Title: LOC101828968 (Histone H2A), Mesocricetus auratus [A0A1U7Q479]

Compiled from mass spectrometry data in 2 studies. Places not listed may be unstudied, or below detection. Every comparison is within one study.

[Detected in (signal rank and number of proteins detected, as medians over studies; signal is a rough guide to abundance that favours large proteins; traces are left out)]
- inferior colliculus | #120 of 5000 (1 study)
- BHK-21 cells | #3900 of 7000 (1 study)

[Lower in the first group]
- hamster BHK-21 fibroblast cells | 4 °C cold exposure vs 37 °C | 1.6-fold (n=4)